== Protein PROTON GRADIENT REGULATION 5, chloroplastic (PGR5) in Arabidopsis thaliana ==

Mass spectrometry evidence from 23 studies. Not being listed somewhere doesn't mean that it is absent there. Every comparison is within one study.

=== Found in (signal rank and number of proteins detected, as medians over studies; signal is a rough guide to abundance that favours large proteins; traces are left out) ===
* rosette	rank 340 of 3800 (3 studies, 200 to 560)
* shoot	rank 800 of 4400 (3 studies, 260 to 1000)
* leaf	rank 1100 of 3100 (6 studies, 220 to 2700)
* whole plant	rank 2100 of 6500 (3 studies, 1000 to 3700)
* seed	rank 3100 of 7800 (1 study)

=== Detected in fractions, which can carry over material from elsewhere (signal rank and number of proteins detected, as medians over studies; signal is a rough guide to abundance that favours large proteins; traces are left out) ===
* shoot, thylakoids	rank 73 of 2600 (1 study)
* leaf, thylakoid membranes	rank 97 of 1100 (3 studies, 73 to 230)
* leaf nuclei, nuclear extract	rank 340 of 1600 (1 study)

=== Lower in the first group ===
* seedlings of Arabidopsis thaliana Col-0; clpc1 mutant vs wild type: 1.8x (n=3)
* seedlings of Arabidopsis thaliana Col-0; gun1-101 clpc1 double mutant (20 days) vs wild type (11 days): 4.9x (n=3)
* shoots of 14-day-old Arabidopsis thaliana seedlings grown on MS Gelzan plates; proUBQ10::sfGFP-MfnG (OMY-producing) vs wild type: 2.4x (n=3)
* Arabidopsis thaliana Col-0 plants; nitrogen starvation vs control with nitrogen: 5x (n=4)
* Arabidopsis thaliana plants; carbon starvation vs control with carbon, in atg5 knockout: 1.9x (n=4)
* Arabidopsis thaliana plants; nitrogen starvation vs control with nitrogen, in atg5 knockout: 3.9x (n=4)
* Arabidopsis thaliana plants; carbon starvation vs control with carbon, in atg7 knockout: 1.5x (n=4); this study has 3 more such comparisons

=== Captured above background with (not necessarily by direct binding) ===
* streptavidin pull-downs from 7-day-old Arabidopsis thaliana seedlings expressing TurboID-Venus-ROP6 vs streptavidin pull-downs from 7-day-old Arabidopsis thaliana seedlings expressing TurboID-YFP; TurboID-ROP6 pull-down vs TurboID-YFP alone, both IAA-treated: 2.5x (n=3)